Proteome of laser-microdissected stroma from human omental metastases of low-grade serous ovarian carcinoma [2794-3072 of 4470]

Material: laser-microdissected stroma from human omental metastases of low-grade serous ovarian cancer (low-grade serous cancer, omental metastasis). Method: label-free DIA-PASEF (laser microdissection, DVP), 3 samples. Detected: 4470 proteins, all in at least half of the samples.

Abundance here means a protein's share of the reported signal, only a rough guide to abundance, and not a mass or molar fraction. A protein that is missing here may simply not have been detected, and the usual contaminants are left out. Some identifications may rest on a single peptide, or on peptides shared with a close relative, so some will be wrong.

gene,accession,description,amount (ppm)
ATM,Q13315,Serine-protein kinase ATM,23
HPR,P00739,Haptoglobin-related protein,23
CHMP1B,Q7LBR1,Charged multivesicular body protein 1b,23
NELFCD,Q8IXH7,Negative elongation factor C/D,23
ETFDH,Q16134,"Electron transfer flavoprotein-ubiquinone oxidoreductase, mitochondrial",23
YTHDC1,Q96MU7,YTH domain-containing protein 1,23
TMED3,Q9Y3Q3,Transmembrane emp24 domain-containing protein 3,23
CKAP5,Q14008,Cytoskeleton-associated protein 5,23
CHST14,Q8NCH0,Carbohydrate sulfotransferase 14,23
RRAGA,Q7L523,Ras-related GTP-binding protein A,23
UBA5,Q9GZZ9,Ubiquitin-like modifier-activating enzyme 5,23
TRAPPC1,Q9Y5R8,Trafficking protein particle complex subunit 1,23
DENND2B,P78524,DENN domain-containing protein 2B,23
BAIAP3,O94812,BAI1-associated protein 3,23
PPP6R1,Q9UPN7,Serine/threonine-protein phosphatase 6 regulatory subunit 1,23
CPOX,P36551,"Oxygen-dependent coproporphyrinogen-III oxidase, mitochondrial",23
SLC27A3,Q5K4L6,Long-chain fatty acid transport protein 3,23
NUP133,Q8WUM0,Nuclear pore complex protein Nup133,23
GALNS,P34059,N-acetylgalactosamine-6-sulfatase,23
STK4,Q13043,Serine/threonine-protein kinase 4,23
SERPINE2,P07093,Glia-derived nexin,23
NCBP1,Q09161,Nuclear cap-binding protein subunit 1,23
TUBGCP3,Q96CW5,Gamma-tubulin complex component 3,23
RBM15,Q96T37,RNA-binding protein 15,23
SGSH,P51688,N-sulphoglucosamine sulphohydrolase,23
TEX10,Q9NXF1,Testis-expressed protein 10,23
CLIP2,Q9UDT6,CAP-Gly domain-containing linker protein 2,23
EIF2A,Q9BY44,Eukaryotic translation initiation factor 2A,23
HDAC6,Q9UBN7,Protein deacetylase HDAC6,23
SNAP23,O00161,Synaptosomal-associated protein 23,23
SNAP29,O95721,Synaptosomal-associated protein 29,23
PAM,P19021,Peptidyl-glycine alpha-amidating monooxygenase,23
CCNY,Q8ND76,Cyclin-Y,23
BACC1,Q8IXM2,BPTF-associated chromatin complex component 1,23
SNX7,Q9UNH6,Sorting nexin-7,23
EXOSC10,Q01780,Exosome complex component 10,23
ALDH4A1,P30038,"Delta-1-pyrroline-5-carboxylate dehydrogenase, mitochondrial",23
GOLIM4,O00461,Golgi integral membrane protein 4,22
STK24,Q9Y6E0,Serine/threonine-protein kinase 24,22
CDK11B,P21127,Cyclin-dependent kinase 11B,22
JCAD,Q9P266,Junctional cadherin 5-associated protein,22
DLG1,Q12959,Disks large homolog 1,22
ABHD16A,O95870,Phosphatidylserine lipase ABHD16A,22
ACAA1,P09110,"3-ketoacyl-CoA thiolase, peroxisomal",22
ADAM10,O14672,Disintegrin and metalloproteinase domain-containing protein 10,22
BZW2,Q9Y6E2,eIF5-mimic protein 1,22
HMGCL,P35914,"Hydroxymethylglutaryl-CoA lyase, mitochondrial",22
HIP1,O00291,Huntingtin-interacting protein 1,22
MTMR9,Q96QG7,Myotubularin-related protein 9,22
GNG10/DNAJC25,P50151,Guanine nucleotide-binding protein G(I)/G(S)/G(O) subunit gamma-10,22
UBE2O,Q9C0C9,(E3-independent) E2 ubiquitin-conjugating enzyme,22
WDR13,Q9H1Z4,WD repeat-containing protein 13,22
EIF2AK2,P19525,"Interferon-induced, double-stranded RNA-activated protein kinase",22
SLIT3,O75094,Slit homolog 3 protein,22
FRZB,Q92765,Secreted frizzled-related protein 3,22
ATP6V1G1,O75348,V-type proton ATPase subunit G 1,22
ECPAS,Q5VYK3,Proteasome adapter and scaffold protein ECM29,22
TTC38,Q5R3I4,Tetratricopeptide repeat protein 38,22
CYB5R2,Q6BCY4,NADH-cytochrome b5 reductase 2,22
STRIP1,Q5VSL9,Striatin-interacting protein 1,22
FAHD1,Q6P587,"Oxaloacetate tautomerase FAHD1, mitochondrial",22
EIF2B4,Q9UI10,Translation initiation factor eIF2B subunit delta,22
PTPN1,P18031,Tyrosine-protein phosphatase non-receptor type 1,22
C1orf198,Q9H425,Uncharacterized protein C1orf198,22
ARL2,P36404,ADP-ribosylation factor-like protein 2,22
ZNF638,Q14966,Zinc finger protein 638,22
CNRIP1,Q96F85,CB1 cannabinoid receptor-interacting protein 1,22
SSC5D,A1L4H1,Soluble scavenger receptor cysteine-rich domain-containing protein SSC5D,22
WFS1,O76024,Wolframin,22
MSRB3,Q8IXL7,Methionine-R-sulfoxide reductase B3,22
EXOC6B,Q9Y2D4,Exocyst complex component 6B,22
ASCC2,Q9H1I8,Activating signal cointegrator 1 complex subunit 2,22
PELP1,Q8IZL8,"Proline-, glutamic acid- and leucine-rich protein 1",22
DRG1,Q9Y295,Developmentally-regulated GTP-binding protein 1,22
FNTB,P49356,Protein farnesyltransferase subunit beta,22
HAPLN3,Q96S86,Hyaluronan and proteoglycan link protein 3,22
SMOC2,Q9H3U7,SPARC-related modular calcium-binding protein 2,22
TTN,Q8WZ42,Titin,22
RABAC1,Q9UI14,Prenylated Rab acceptor protein 1,22
PTPN6,P29350,Tyrosine-protein phosphatase non-receptor type 6,22
DHX30,Q7L2E3,ATP-dependent RNA helicase DHX30,22
PSMD4,P55036,26S proteasome non-ATPase regulatory subunit 4,22
FHIP2A,Q5W0V3,FHF complex subunit HOOK interacting protein 2A,22
AKT1,P31749,RAC-alpha serine/threonine-protein kinase,22
LDAH,Q9H6V9,Lipid droplet-associated hydrolase,22
MTREX,P42285,Exosome RNA helicase MTR4,22
PTK2,Q05397,Focal adhesion kinase 1,22
IGHV2-5,P01817,Immunoglobulin heavy variable 2-5,22
GTF2A2,P52657,Transcription initiation factor IIA subunit 2,22
SELENOP,P49908,Selenoprotein P,22
MYO1E,Q12965,Unconventional myosin-Ie,22
INPPL1,O15357,"Phosphatidylinositol 3,4,5-trisphosphate 5-phosphatase 2",22
TPPP3,Q9BW30,Tubulin polymerization-promoting protein family member 3,22
NLRX1,Q86UT6,NLR family member X1,22
TMEM30A,Q9NV96,Cell cycle control protein 50A,22
NDUFS7,O75251,"NADH dehydrogenase [ubiquinone] iron-sulfur protein 7, mitochondrial",22
TM9SF3,Q9HD45,Transmembrane 9 superfamily member 3,22
IGKV2D-24/IGKV2-24,A0A075B6R9,Probable non-functional immunoglobulin kappa variable 2D-24,22
AGA,P20933,N(4)-(beta-N-acetylglucosaminyl)-L-asparaginase,22
RRP9,O43818,U3 small nucleolar RNA-interacting protein 2,22
BTF3L4,Q96K17,Transcription factor BTF3 homolog 4,22
EXOC1,Q9NV70,Exocyst complex component 1,22
ARHGAP45,Q92619,Rho GTPase-activating protein 45,22
TEX264,Q9Y6I9,Testis-expressed protein 264,22
OSGEP,Q9NPF4,tRNA N6-adenosine threonylcarbamoyltransferase,22
RHOC,P08134,Rho-related GTP-binding protein RhoC,22
EML2,O95834,Echinoderm microtubule-associated protein-like 2,22
GPC6,Q9Y625,Glypican-6,21
TNPO3,Q9Y5L0,Transportin-3,21
MAPRE3,Q9UPY8,Microtubule-associated protein RP/EB family member 3,21
SGPL1,O95470,Sphingosine-1-phosphate lyase 1,21
IFITM3,Q01628,Interferon-induced transmembrane protein 3,21
SYNJ2BP,P57105,Synaptojanin-2-binding protein,21
TRADD,Q15628,Tumor necrosis factor receptor type 1-associated DEATH domain protein,21
SUPT6H,Q7KZ85,Transcription elongation factor SPT6,21
LMAN2L,Q9H0V9,VIP36-like protein,21
BTF3,P20290,Transcription factor BTF3,21
DBR1,Q9UK59,Lariat debranching enzyme,21
ABCB9,Q9NP78,ABC-type oligopeptide transporter ABCB9,21
GRPEL1,Q9HAV7,"GrpE protein homolog 1, mitochondrial",21
HECTD4,Q9Y4D8,Probable E3 ubiquitin-protein ligase HECTD4,21
FBP1,P09467,"Fructose-1,6-bisphosphatase 1",21
PDE12,Q6L8Q7,"2',5'-phosphodiesterase 12",21
SEL1L,Q9UBV2,Protein sel-1 homolog 1,21
EI24,O14681,Etoposide-induced protein 2.4 homolog,21
PIGT,Q969N2,GPI-anchor transamidase component PIGT,21
DCTD,P32321,Deoxycytidylate deaminase,21
NUBP1,P53384,Cytosolic Fe-S cluster assembly factor NUBP1,21
BTN3A3,O00478,Butyrophilin subfamily 3 member A3,21
AIMP2,Q13155,Aminoacyl tRNA synthase complex-interacting multifunctional protein 2,21
PECAM1,P16284,Platelet endothelial cell adhesion molecule,21
CHERP,Q8IWX8,Calcium homeostasis endoplasmic reticulum protein,21
MATN2,O00339,Matrilin-2,21
NUP85,Q9BW27,Nuclear pore complex protein Nup85,21
SLMAP,Q14BN4,Sarcolemmal membrane-associated protein,21
MYO1F,O00160,Unconventional myosin-If,21
ARMC9,Q7Z3E5,LisH domain-containing protein ARMC9,21
SYMPK,Q92797,Symplekin,21
ACBD3,Q9H3P7,Golgi resident protein GCP60,21
CIAPIN1,Q6FI81,Anamorsin,21
SRGAP2,O75044,SLIT-ROBO Rho GTPase-activating protein 2,21
ARMCX2,Q7L311,Armadillo repeat-containing X-linked protein 2,21
KPNA1,P52294,Importin subunit alpha-5,21
GAK,O14976,Cyclin-G-associated kinase,21
CYTH3,O43739,Cytohesin-3,21
MSR1,P21757,Macrophage scavenger receptor types I and II,21
SEC23B,Q15437,Protein transport protein Sec23B,21
GAPVD1,Q14C86,GTPase-activating protein and VPS9 domain-containing protein 1,21
MSH6,P52701,DNA mismatch repair protein Msh6,21
ATXN10,Q9UBB4,Ataxin-10,21
ELMOD2,Q8IZ81,ELMO domain-containing protein 2,21
PMPCA,Q10713,Mitochondrial-processing peptidase subunit alpha,21
NCEH1,Q6PIU2,Neutral cholesterol ester hydrolase 1,21
MRPL17,Q9NRX2,Large ribosomal subunit protein bL17m,21
LANCL2,Q9NS86,LanC-like protein 2,21
FAHD2A,Q96GK7,"Oxaloacetate tautomerase FAHD2A, mitochondrial",21
ABHD12B,Q7Z5M8,Protein ABHD12B,21
HERC4,Q5GLZ8,Probable E3 ubiquitin-protein ligase HERC4,21
MAGED1,Q9Y5V3,Melanoma-associated antigen D1,21
FDX1,P10109,"Adrenodoxin, mitochondrial",21
DHX29,Q7Z478,ATP-dependent RNA helicase DHX29,21
OS9,Q13438,Protein OS-9,21
UBE3C,Q15386,Ubiquitin-protein ligase E3C,21
STRN,O43815,Striatin,21
EXOC5,O00471,Exocyst complex component 5,21
GHDC,Q8N2G8,GH3 domain-containing protein,21
HTATSF1,O43719,17S U2 SnRNP complex component HTATSF1,21
ALG2,Q9H553,"Alpha-1,3/1,6-mannosyltransferase ALG2",21
AGK,Q53H12,"Acylglycerol kinase, mitochondrial",21
AARSD1,Q9BTE6,Alanyl-tRNA editing protein Aarsd1,20
ADRA2A,P08913,Alpha-2A adrenergic receptor,20
GAS7,O60861,Growth arrest-specific protein 7,20
EMILIN2,Q9BXX0,EMILIN-2,20
ELP3,Q9H9T3,Elongator complex protein 3,20
CHLSN,Q9BRJ6,Protein cholesin,20
RAB4A,P20338,Ras-related protein Rab-4A,20
PRRC2A,P48634,Protein PRRC2A,20
CBX1,P83916,Chromobox protein homolog 1,20
PTRHD1,Q6GMV3,Putative peptidyl-tRNA hydrolase PTRHD1,20
CDC73,Q6P1J9,Parafibromin,20
MECR,Q9BV79,"Enoyl-[acyl-carrier-protein] reductase, mitochondrial",20
WRNIP1,Q96S55,ATPase WRNIP1,20
KLK10,O43240,Kallikrein-10,20
INO80,Q9ULG1,Chromatin-remodeling ATPase INO80,20
SEPTIN3,Q9UH03,Neuronal-specific septin-3,20
MFAP1,P55081,Microfibrillar-associated protein 1,20
PIGK,Q92643,GPI-anchor transamidase,20
BBS1,Q8NFJ9,BBSome complex member BBS1,20
EIF3CL,B5ME19,Eukaryotic translation initiation factor 3 subunit C-like protein,20
APOBR,Q0VD83,Apolipoprotein B receptor,20
ELOC,Q15369,Elongin-C,20
LYN,P07948,Tyrosine-protein kinase Lyn,20
EPM2AIP1,Q7L775,EPM2A-interacting protein 1,20
EIF5B,O60841,Eukaryotic translation initiation factor 5B,20
GSTT2/GSTT2B,P0CG29,Glutathione S-transferase theta-2,20
HNRNPLL,Q8WVV9,Heterogeneous nuclear ribonucleoprotein L-like,20
HLA-DQA1,P01909,"HLA class II histocompatibility antigen, DQ alpha 1 chain",20
TRIM21,P19474,E3 ubiquitin-protein ligase TRIM21,20
DCTPP1,Q9H773,dCTP pyrophosphatase 1,20
TTC1,Q99614,Tetratricopeptide repeat protein 1,20
ANO6,Q4KMQ2,Anoctamin-6,20
MCM7,P33993,DNA replication licensing factor MCM7,20
FNDC1,Q4ZHG4,Fibronectin type III domain-containing protein 1,20
SELENOM,Q8WWX9,Selenoprotein M,20
RFTN1,Q14699,Raftlin,20
FHL1,Q13642,Four and a half LIM domains protein 1,20
PPP1R2,P41236,Protein phosphatase inhibitor 2,20
GGH,Q92820,Gamma-glutamyl hydrolase,20
TMEM201,Q5SNT2,Transmembrane protein 201,20
G3BP2,Q9UN86,Ras GTPase-activating protein-binding protein 2,20
NUP54,Q7Z3B4,Nucleoporin p54,20
RPL37A,P61513,Large ribosomal subunit protein eL43,20
CDKN2C,P42773,Cyclin-dependent kinase 4 inhibitor C,20
FIS1,Q9Y3D6,Mitochondrial fission 1 protein,20
CHP1,Q99653,Calcineurin B homologous protein 1,20
DSG2,Q14126,Desmoglein-2,20
KIF2A,O00139,Kinesin-like protein KIF2A,20
LZTFL1,Q9NQ48,Leucine zipper transcription factor-like protein 1,20
HDDC2,Q7Z4H3,5'-deoxynucleotidase HDDC2,20
KPNA4,O00629,Importin subunit alpha-3,20
TRIP6,Q15654,Thyroid receptor-interacting protein 6,20
FNDC3B,Q53EP0,Fibronectin type III domain-containing protein 3B,20
CHAMP1,Q96JM3,Chromosome alignment-maintaining phosphoprotein 1,20
PARP9,Q8IXQ6,Protein mono-ADP-ribosyltransferase PARP9,20
ARHGEF6,Q15052,Rho guanine nucleotide exchange factor 6,20
PAWR,Q96IZ0,PRKC apoptosis WT1 regulator protein,20
SNRNP40,Q96DI7,U5 small nuclear ribonucleoprotein 40 kDa protein,20
PMPCB,O75439,Mitochondrial-processing peptidase subunit beta,20
DDR1,Q08345,Epithelial discoidin domain-containing receptor 1,20
MICAL1,Q8TDZ2,[F-actin]-monooxygenase MICAL1,20
AGPAT1,Q99943,1-acyl-sn-glycerol-3-phosphate acyltransferase alpha,20
CENPV,Q7Z7K6,Centromere protein V,20
DTD1,Q8TEA8,D-aminoacyl-tRNA deacylase 1,20
WDR81,Q562E7,WD repeat-containing protein 81,20
SEPTIN4,O43236,Septin-4,20
RPS21,P63220,Small ribosomal subunit protein eS21,20
SYNGR2,O43760,Synaptogyrin-2,20
SH3PXD2A,Q5TCZ1,SH3 and PX domain-containing protein 2A,20
MIA3,Q5JRA6,Transport and Golgi organization protein 1 homolog,20
CDH2,P19022,Cadherin-2,20
OTULIN,Q96BN8,Ubiquitin thioesterase otulin,20
MAN2C1,Q9NTJ4,Alpha-mannosidase 2C1,19
PGM2L1,Q6PCE3,"Glucose 1,6-bisphosphate synthase",19
OSBPL8,Q9BZF1,Oxysterol-binding protein-related protein 8,19
MOB2,Q70IA6,MOB kinase activator 2,19
PARP4,Q9UKK3,Protein mono-ADP-ribosyltransferase PARP4,19
FAF1,Q9UNN5,FAS-associated factor 1,19
CD2BP2,O95400,CD2 antigen cytoplasmic tail-binding protein 2,19
CCDC50,Q8IVM0,Coiled-coil domain-containing protein 50,19
MYO1G,B0I1T2,Unconventional myosin-Ig,19
RHOT1,Q8IXI2,Mitochondrial Rho GTPase 1,19
DDX54,Q8TDD1,ATP-dependent RNA helicase DDX54,19
MDP1,Q86V88,Magnesium-dependent phosphatase 1,19
AFAP1L2,Q8N4X5,Actin filament-associated protein 1-like 2,19
SPECC1L,Q69YQ0,Cytospin-A,19
DNAAF5,Q86Y56,Dynein axonemal assembly factor 5,19
SELENOO,Q9BVL4,"Protein adenylyltransferase SelO, mitochondrial",19
MPI,P34949,Mannose-6-phosphate isomerase,19
GGCT,O75223,Gamma-glutamylcyclotransferase,19
DNAJC5,Q9H3Z4,DnaJ homolog subfamily C member 5,19
STK38,Q15208,Serine/threonine-protein kinase 38,19
RIOX1,Q9H6W3,Ribosomal oxygenase 1,19
SNED1,Q8TER0,"Sushi, nidogen and EGF-like domain-containing protein 1",19
GNL3,Q9BVP2,Guanine nucleotide-binding protein-like 3,19
GLUL,P15104,Glutamine synthetase,19
SPART,Q8N0X7,Spartin,19
ALOXE3,Q9BYJ1,Hydroperoxide isomerase ALOXE3,19
LRRC40,Q9H9A6,Leucine-rich repeat-containing protein 40,19
OR56A4,Q8NGH8,Olfactory receptor 56A4,19
SPP2,Q13103,Secreted phosphoprotein 24,19
PTP4A1,Q93096,Protein tyrosine phosphatase type IVA 1,19
SCP2,P22307,Sterol carrier protein 2,19
SPECC1,Q5M775,Cytospin-B,19
SRP54,P61011,Signal recognition particle subunit SRP54,19
VPS52,Q8N1B4,Vacuolar protein sorting-associated protein 52 homolog,19
SRC,P12931,Proto-oncogene tyrosine-protein kinase Src,19
TOMM34,Q15785,Mitochondrial import receptor subunit TOM34,19
TGOLN2,O43493,Trans-Golgi network integral membrane protein 2,19
CFHR5,Q9BXR6,Complement factor H-related protein 5,19